== CTHT_0019540 Trehalose synthase-like protein in Chaetomium thermophilum [G0S338] ==

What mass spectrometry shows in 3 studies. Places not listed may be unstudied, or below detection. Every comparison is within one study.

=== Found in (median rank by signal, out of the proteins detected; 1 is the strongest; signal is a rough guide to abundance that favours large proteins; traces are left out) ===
  cultured cells	no. 180 of 5000 (1 study)
  mycelium	no. 200 of 3700 (1 study)

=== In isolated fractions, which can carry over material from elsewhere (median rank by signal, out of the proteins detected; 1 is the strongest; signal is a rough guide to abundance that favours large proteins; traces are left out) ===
  cultured cells, high-molecular-weight SEC fractions	no. 60 of 3000 (1 study)